Title: im:7160392 (Uncharacterized protein LOC553299) in Danio rerio [F1QY25]

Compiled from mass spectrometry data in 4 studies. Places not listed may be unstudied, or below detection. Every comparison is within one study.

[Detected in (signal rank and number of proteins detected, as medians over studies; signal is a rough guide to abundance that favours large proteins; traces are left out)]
- PAC2 cells [rank 2200 of 6400 (1 study)]
- embryo [rank 2400 of 5700 (2 studies, 180 to 4700)]
- larval trunk [rank 2800 of 5700 (1 study)]